PGAM1, Phosphoglycerate mutase in Felis catus

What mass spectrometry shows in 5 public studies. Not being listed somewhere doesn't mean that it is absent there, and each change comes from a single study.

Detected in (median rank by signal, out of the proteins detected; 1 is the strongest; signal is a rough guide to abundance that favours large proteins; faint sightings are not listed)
brain — #38 of 1300 (1 study)
renal medulla — #180 of 2400 (1 study)
renal cortex — #200 of 2600 (1 study)
oocytes — #290 of 3200 (1 study)
heart — #230 of 530 (1 study)
blood serum — #470 of 1600 (1 study)